# Tomatidine versus ethanol vehicle in human Huh7 hepatoma cells at 16 hours

Tomatidine is a steroidal alkaloid from unripe green tomatoes that has been reported to reduce the infectivity of chikungunya and dengue viruses in cultured cells. Uninfected human Huh7 hepatoma cells were treated with 10 µM tomatidine, a non-toxic yet antiviral dose, or with the equivalent volume of ethanol as solvent control for 16 hours. Whole-cell lysates were compared by label-free mass spectrometry to look for host proteins that might explain the antiviral activity. The study's own knockdown experiments showed that the two induced proteins, p62 and CD98, are not responsible for the antiviral effect.

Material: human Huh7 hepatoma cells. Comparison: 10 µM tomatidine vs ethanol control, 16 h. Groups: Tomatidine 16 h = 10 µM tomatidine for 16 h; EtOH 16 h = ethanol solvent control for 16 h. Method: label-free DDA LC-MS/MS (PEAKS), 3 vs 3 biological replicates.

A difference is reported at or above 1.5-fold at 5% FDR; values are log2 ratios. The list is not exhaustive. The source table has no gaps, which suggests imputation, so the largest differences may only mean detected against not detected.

Of 840 proteins compared, 2 were higher and none lower in “Tomatidine 16 h” than in “EtOH 16 h”.

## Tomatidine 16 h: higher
gene	name	log2 ratio	replicates agreeing
SQSTM1	Sequestosome-1	+1.1	3/3
SLC3A2	Amino acid transporter heavy chain SLC3A2	+0.7	3/3

Two proteins shift upward: sequestosome-1 (p62), a selective autophagy receptor and signalling scaffold, and SLC3A2 (CD98), the heavy chain that partners with light-chain amino acid transporters such as LAT1 and xCT. Both genes are known to be induced by cellular stress responses, so their rise may reflect a general stress reaction to the compound.